## Metabolites identified in thin chocolate syrup by LC-MS/MS

A thin-type chocolate syrup, a sweetened product flavoured with cocoa (Theobroma cacao), was extracted with ethanol and profiled by reverse-phase liquid chromatography and positive-mode tandem mass spectrometry in a global food survey. Names were assigned by spectral library matching and cover only a fraction of the compounds present.

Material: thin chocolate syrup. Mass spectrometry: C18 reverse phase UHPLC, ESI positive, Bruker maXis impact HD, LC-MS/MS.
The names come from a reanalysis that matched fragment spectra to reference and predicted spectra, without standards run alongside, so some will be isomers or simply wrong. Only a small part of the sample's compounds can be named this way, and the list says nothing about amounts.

Glycerophosphocholine
Kynurenic acid
Tetrahydroharman-3-carboxylic acid
Theobromine
Tryptophan

Theobromine marks the cocoa ingredient, and the tetrahydro-beta-carboline tetrahydroharman-3-carboxylic acid is a tryptophan-derived product of food processing. Kynurenic acid is another tryptophan metabolite that occurs in various plant foods.